RPT6A (26S proteasome regulatory subunit 8 homolog A) in Arabidopsis thaliana

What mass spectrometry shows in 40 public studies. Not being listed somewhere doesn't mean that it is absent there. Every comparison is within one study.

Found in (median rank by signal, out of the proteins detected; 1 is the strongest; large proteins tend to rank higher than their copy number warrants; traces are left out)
seed | #280 of 4600 (2 studies, 220 to 330)
mature pollen | #390 of 3700 (1 study)
seedling | #490 of 3800 (10 studies, middle half 390 to 700)
leaf epidermis | #500 of 3700 (1 study)
whole plant | #670 of 4600 (5 studies, 320 to 6400)
leaf epidermis (Arabidopsis thaliana with Fusarium graminearum) | #620 of 3600 (1 study)
rosette | #850 of 4600 (2 studies, 780 to 920)
cultured cells | #870 of 4700 (2 studies, 850 to 890)
leaf | #730 of 3000 (5 studies, 520 to 2100)
seedling (Arabidopsis thaliana with Actinacidiphila cocklensis) | #670 of 2400 (1 study)
seedling (Arabidopsis thaliana with Actinacidiphila bryophytorum) | #670 of 2400 (1 study)
root | #1200 of 6600 (5 studies, 420 to 2500)
shoot | #1100 of 5200 (4 studies, 820 to 1500)
embryo | #780 of 1900 (1 study)

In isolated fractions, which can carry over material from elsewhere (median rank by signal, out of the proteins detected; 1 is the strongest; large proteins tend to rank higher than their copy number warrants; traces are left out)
cultured cells, clathrin-coated vesicles | #120 of 3400 (1 study)
cell suspension culture, soluble fraction | #220 of 6000 (1 study)
cotyledon, soluble fraction | #390 of 1800 (1 study)
inflorescence, nuclei-enriched extract | #620 of 3200 (1 study)

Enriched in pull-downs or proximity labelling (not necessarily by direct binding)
anti-GFP pull-downs from leaves of adult Arabidopsis thaliana plants inoculated with Pseudomonas syringae pv. tomato DC3000 hrcC-; YFP-RH3 pull-down vs untransformed control, Pst DC3000 hrcC- inoculated: 4.2x (n=3)
anti-GFP pull-downs from leaves of adult Arabidopsis thaliana plants inoculated with Pseudomonas syringae pv. tomato DC3000 (HopZ1a); YFP-RH3 pull-down vs untransformed control, Pst DC3000 (HopZ1a) inoculated: 3.8x (n=3)
anti-FLAG pull-downs from roots of Arabidopsis thaliana fei1fei2 seedlings; FLAG-tagged wild-type HSP70-1 pull-down vs untagged control: 2.2x (n=6)
affinity purifications from Arabidopsis thaliana seedlings; PAG1 pull-down vs untagged Col-0 control, both without ATP: 17x (n=3)
affinity purifications from Arabidopsis thaliana seedlings; RPT4a pull-down vs untagged Col-0 control, both without ATP: 100x (n=3)
affinity purifications from Arabidopsis thaliana seedlings; RPT4b pull-down vs untagged Col-0 control, both without ATP: 52x (n=3)
affinity purifications from Arabidopsis thaliana seedlings; PAG1 pull-down vs untagged Col-0 control, both with ATP: 65x (n=3)
affinity purifications from Arabidopsis thaliana seedlings; RPT4a pull-down vs untagged Col-0 control, both with ATP: 180x (n=3)